**Os01g0945800 protein (Os01g0945800), Oryza sativa**

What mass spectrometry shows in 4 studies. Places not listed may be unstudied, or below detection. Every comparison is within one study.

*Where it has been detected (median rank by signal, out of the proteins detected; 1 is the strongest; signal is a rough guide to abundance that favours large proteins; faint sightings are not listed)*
- leaf	no. 3200 of 7500 (3 studies, 2800 to 3800)
- shoot (Oryza sativa with Rhizoctonia solani)	no. 2500 of 4300 (1 study)
- seed	no. 3100 of 6000 (1 study)
- shoot	no. 2600 of 4300 (1 study)